HSPA8 Heat shock protein family A (Hsp70) member 8, Felis catus

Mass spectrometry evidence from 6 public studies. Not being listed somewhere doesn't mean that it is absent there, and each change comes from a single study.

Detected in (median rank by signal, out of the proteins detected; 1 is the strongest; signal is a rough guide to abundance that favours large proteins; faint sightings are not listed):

- oocytes — rank 23 of 3200 (1 study)
- brain — rank 19 of 1300 (1 study)
- renal cortex — rank 29 of 2600 (1 study)
- renal medulla — rank 35 of 2400 (1 study)
- heart — rank 58 of 530 (1 study)
- skeletal muscle — rank 160 of 2100 (1 study)
- blood serum — rank 310 of 1600 (1 study)
- connective tissue — rank 410 of 1800 (1 study)
- adipose tissue — rank 200 of 350 (1 study)